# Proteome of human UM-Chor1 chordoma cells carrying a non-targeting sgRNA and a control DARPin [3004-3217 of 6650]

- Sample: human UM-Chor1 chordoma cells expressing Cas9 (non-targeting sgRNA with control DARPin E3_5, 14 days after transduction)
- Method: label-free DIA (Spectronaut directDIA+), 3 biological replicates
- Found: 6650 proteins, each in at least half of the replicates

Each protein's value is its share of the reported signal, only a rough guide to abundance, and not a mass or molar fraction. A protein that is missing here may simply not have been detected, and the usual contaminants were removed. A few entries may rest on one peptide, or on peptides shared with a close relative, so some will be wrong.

- FAM20B [O75063] [29 ppm]
- MTHFS [P49914] [29 ppm]
- TRMT61A [Q96FX7] [29 ppm]
- PHLDA2 [Q53GA4] [29 ppm]
- EXOC1 [Q9NV70] [29 ppm]
- METTL16 [Q86W50] [29 ppm]
- AK4 [P27144] [29 ppm]
- CASP8 [Q14790] [29 ppm]
- DDX49 [Q9Y6V7] [29 ppm]
- REEP3 [Q6NUK4] [29 ppm]
- RBBP7 [Q16576] [29 ppm]
- RFC5 [P40937] [29 ppm]
- ACAD9 [Q9H845] [29 ppm]
- ARFRP1 [Q13795] [29 ppm]
- KCNMA1 [Q12791] [29 ppm]
- PPP2R5C [Q13362] [29 ppm]
- PQBP1 [O60828] [29 ppm]
- DNAJC25 [Q9H1X3] [29 ppm]
- ERCC3 [P19447] [29 ppm]
- ITCH [Q96J02] [29 ppm]
- TMEM87A [Q8NBN3] [29 ppm]
- ARRB2 [P32121] [29 ppm]
- SIPA1 [Q96FS4] [29 ppm]
- DHX33 [Q9H6R0] [29 ppm]
- FKBP15 [Q5T1M5] [29 ppm]
- GRB10 [Q13322] [29 ppm]
- LPIN1 [Q14693] [29 ppm]
- ABLIM3 [O94929] [29 ppm]
- PTPRA [P18433] [29 ppm]
- SNRPF [P62306] [29 ppm]
- GIT2 [Q14161] [28 ppm]
- ERI3 [O43414] [28 ppm]
- RAB3IL1 [Q8TBN0] [28 ppm]
- GEMIN4 [P57678] [28 ppm]
- DDX52 [Q9Y2R4] [28 ppm]
- NCAPD2 [Q15021] [28 ppm]
- ELOVL1 [Q9BW60] [28 ppm]
- TMEM63B [Q5T3F8] [28 ppm]
- SLC44A2 [Q8IWA5] [28 ppm]
- CCNK [O75909] [28 ppm]
- MRPL48 [Q96GC5] [28 ppm]
- SLC20A1 [Q8WUM9] [28 ppm]
- GOPC [Q9HD26] [28 ppm]
- RRP8 [O43159] [28 ppm]
- JAK1 [P23458] [28 ppm]
- HUWE1 [Q7Z6Z7] [28 ppm]
- LTV1 [Q96GA3] [28 ppm]
- RPRD1A [Q96P16] [28 ppm]
- PDPR [Q8NCN5] [28 ppm]
- RAB4A [P20338] [28 ppm]
- STRN4 [Q9NRL3] [28 ppm]
- NUDT9 [Q9BW91] [28 ppm]
- IFRD1 [O00458] [28 ppm]
- ACOX1 [Q15067] [28 ppm]
- CD59 [P13987] [28 ppm]
- NCKIPSD [Q9NZQ3] [28 ppm]
- ITM2C [Q9NQX7] [28 ppm]
- DDX19A [Q9NUU7] [28 ppm]
- GNPAT [O15228] [28 ppm]
- WNK1 [Q9H4A3] [28 ppm]
- ARFGAP3 [Q9NP61] [28 ppm]
- PDS5B [Q9NTI5] [28 ppm]
- TMTC3 [Q6ZXV5] [28 ppm]
- PIP4P2 [Q8N4L2] [28 ppm]
- NFIX [Q14938] [28 ppm]
- KIAA2013 [Q8IYS2] [28 ppm]
- SH3GLB2 [Q9NR46] [28 ppm]
- PIK3C3 [Q8NEB9] [28 ppm]
- REXO4 [Q9GZR2] [28 ppm]
- AUH [Q13825] [28 ppm]
- FLOT1 [O75955] [28 ppm]
- MRPL2 [Q5T653] [28 ppm]
- GNPNAT1 [Q96EK6] [28 ppm]
- NUP107 [P57740] [28 ppm]
- RAD1 [O60671] [28 ppm]
- WDR45B [Q5MNZ6] [28 ppm]
- OCLN [Q16625] [28 ppm]
- KIF3B [O15066] [28 ppm]
- FTO [Q9C0B1] [27 ppm]
- PHAX [Q9H814] [27 ppm]
- SLAIN2 [Q9P270] [27 ppm]
- TRAF6 [Q9Y4K3] [27 ppm]
- TNFRSF10B [O14763] [27 ppm]
- KIF3A [Q9Y496] [27 ppm]
- POLRMT [O00411] [27 ppm]
- WDR4 [P57081] [27 ppm]
- TRAPPC2L [Q9UL33] [27 ppm]
- PTP4A1 [Q93096] [27 ppm]
- PEX14 [O75381] [27 ppm]
- TRNT1 [Q96Q11] [27 ppm]
- CARHSP1 [Q9Y2V2] [27 ppm]
- ARMT1 [Q9H993] [27 ppm]
- SLC15A4 [Q8N697] [27 ppm]
- NDUFA9 [Q16795] [27 ppm]
- MRPL18 [Q9H0U6] [27 ppm]
- NUP210 [Q8TEM1] [27 ppm]
- HMOX2 [P30519] [27 ppm]
- RLIG1 [Q8N999] [27 ppm]
- TMEM59 [Q9BXS4] [27 ppm]
- MINK1 [Q8N4C8] [27 ppm]
- TCEA3 [O75764] [27 ppm]
- RAB33B [Q9H082] [27 ppm]
- CPEB4 [Q17RY0] [27 ppm]
- TGFB2 [P61812] [27 ppm]
- SHFL [Q9NUL5] [27 ppm]
- MTR [Q99707] [27 ppm]
- RFC3 [P40938] [27 ppm]
- DDX43 [Q9NXZ2] [27 ppm]
- COMMD4 [Q9H0A8] [27 ppm]
- ADD1 [P35611] [27 ppm]
- LSM8 [O95777] [27 ppm]
- EFR3A [Q14156] [27 ppm]
- NUP214 [P35658] [27 ppm]
- GSTM3 [P21266] [27 ppm]
- NF1 [P21359] [27 ppm]
- IMP4 [Q96G21] [27 ppm]
- UBE2A [P49459] [27 ppm]
- UXS1 [Q8NBZ7] [27 ppm]
- CNNM3 [Q8NE01] [27 ppm]
- HIGD1A [Q9Y241] [27 ppm]
- SENP3 [Q9H4L4] [27 ppm]
- MAD2L1 [Q13257] [27 ppm]
- ZFP91 [Q96JP5] [27 ppm]
- CXorf38 [Q8TB03] [27 ppm]
- TOR4A [Q9NXH8] [27 ppm]
- ABLIM2 [Q6H8Q1] [27 ppm]
- MTX2 [O75431] [26 ppm]
- ANKHD1 [Q8IWZ3] [26 ppm]
- MRPL55 [Q7Z7F7] [26 ppm]
- SF3A2 [Q15428] [26 ppm]
- HSDL1 [Q3SXM5] [26 ppm]
- RASAL2 [Q9UJF2] [26 ppm]
- TIMM22 [Q9Y584] [26 ppm]
- PHLDB1 [Q86UU1] [26 ppm]
- STK39 [Q9UEW8] [26 ppm]
- TTC27 [Q6P3X3] [26 ppm]
- D2HGDH [Q8N465] [26 ppm]
- NRBP1 [Q9UHY1] [26 ppm]
- RTF1 [Q92541] [26 ppm]
- ARMC6 [Q6NXE6] [26 ppm]
- MAPK14 [Q16539] [26 ppm]
- SNF8 [Q96H20] [26 ppm]
- FMC1 [Q96HJ9] [26 ppm]
- TRAPPC3 [O43617] [26 ppm]
- MAPK7 [Q13164] [26 ppm]
- DHRS3 [O75911] [26 ppm]
- SHOC2 [Q9UQ13] [26 ppm]
- EPHB4 [P54760] [26 ppm]
- ZNF706 [Q9Y5V0] [26 ppm]
- CBX1 [P83916] [26 ppm]
- TRMT6 [Q9UJA5] [26 ppm]
- EEFSEC [P57772] [26 ppm]
- DPM3 [Q9P2X0] [26 ppm]
- CBX8 [Q9HC52] [26 ppm]
- MTIF2 [P46199] [26 ppm]
- CDK5RAP3 [Q96JB5] [26 ppm]
- BSCL2 [Q96G97] [26 ppm]
- PEA15 [Q15121] [26 ppm]
- SURF6 [O75683] [26 ppm]
- IGFBP2 [P18065] [26 ppm]
- DNAJB12 [Q9NXW2] [26 ppm]
- TTC9C [Q8N5M4] [26 ppm]
- EEA1 [Q15075] [26 ppm]
- PTPN23 [Q9H3S7] [26 ppm]
- RAB30 [Q15771] [26 ppm]
- CIAPIN1 [Q6FI81] [26 ppm]
- AFAP1L1 [Q8TED9] [26 ppm]
- EPN1 [Q9Y6I3] [26 ppm]
- NGDN [Q8NEJ9] [26 ppm]
- ELP2 [Q6IA86] [26 ppm]
- ERGIC2 [Q96RQ1] [26 ppm]
- DNAJB6 [O75190] [26 ppm]
- SPAST [Q9UBP0] [26 ppm]
- PWP2 [Q15269] [26 ppm]
- TXNRD2 [Q9NNW7] [26 ppm]
- UBE2R2 [Q712K3] [26 ppm]
- TTPAL [Q9BTX7] [26 ppm]
- FBXO7 [Q9Y3I1] [26 ppm]
- BDH2 [Q9BUT1] [26 ppm]
- BET1L [Q9NYM9] [26 ppm]
- DDX24 [Q9GZR7] [26 ppm]
- MAN2C1 [Q9NTJ4] [26 ppm]
- CDC42EP4 [Q9H3Q1] [26 ppm]
- CNPY2 [Q9Y2B0] [26 ppm]
- ERAP1 [Q9NZ08] [26 ppm]
- RAB3B [P20337] [26 ppm]
- POLR1B [Q9H9Y6] [26 ppm]
- NUDT4 [Q9NZJ9] [26 ppm]
- BAIAP2L1 [Q9UHR4] [25 ppm]
- HIKESHI [Q53FT3] [25 ppm]
- DCTN5 [Q9BTE1] [25 ppm]
- CROT [Q9UKG9] [25 ppm]
- FNDC3B [Q53EP0] [25 ppm]
- SNAPIN [O95295] [25 ppm]
- WDR26 [Q9H7D7] [25 ppm]
- SPECC1L [Q69YQ0] [25 ppm]
- PAM16 [Q9Y3D7] [25 ppm]
- KRI1 [Q8N9T8] [25 ppm]
- DHX37 [Q8IY37] [25 ppm]
- DNPH1 [O43598] [25 ppm]
- Uncharacterized protein FLJ45252 (Q6ZSR9) [25 ppm]
- ARHGAP17 [Q68EM7] [25 ppm]
- PPP2R5E [Q16537] [25 ppm]
- NAA30 [Q147X3] [25 ppm]
- GTF2H2/GTF2H2C [Q13888] [25 ppm]
- TMEM179B [Q7Z7N9] [25 ppm]
- SDF4 [Q9BRK5] [25 ppm]
- LSR [Q86X29] [25 ppm]
- ARFIP2 [P53365] [25 ppm]
- RBM26 [Q5T8P6] [25 ppm]
- NEK9 [Q8TD19] [25 ppm]
- STXBP2 [Q15833] [25 ppm]
- GGH [Q92820] [25 ppm]
- MSMO1 [Q15800] [25 ppm]